Oryza sativa CHS1 – Chalcone synthase 1 [Q2R3A1]

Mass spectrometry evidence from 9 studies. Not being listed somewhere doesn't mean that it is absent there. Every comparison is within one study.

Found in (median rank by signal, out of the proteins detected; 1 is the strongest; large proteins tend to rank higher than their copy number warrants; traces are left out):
- leaf (Oryza sativa with Magnaporthe oryzae)	no. 500 of 2300 (1 study)
- leaf	no. 1100 of 6200 (7 studies, 270 to 4700)
- shoot (Oryza sativa with Rhizoctonia solani)	no. 1500 of 4300 (1 study)
- shoot	no. 1800 of 4300 (1 study)
- seedling	no. 2400 of 4200 (1 study)